== GRIPAP1 GRIP1 associated protein 1 in Chlorocebus sabaeus [A0A0D9RKR4] ==

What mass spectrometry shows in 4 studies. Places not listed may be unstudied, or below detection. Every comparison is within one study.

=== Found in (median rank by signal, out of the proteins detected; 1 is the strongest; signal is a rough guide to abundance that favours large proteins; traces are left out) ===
Vero E6 cells; rank 1900 of 5100 (2 studies, 970 to 2800)
Vero E6 cells (Chlorocebus sabaeus with Severe acute respiratory syndrome coronavirus 2); rank 2600 of 4400 (3 studies, 1200 to 2700)
COS-7 cells; rank 4800 of 7900 (1 study)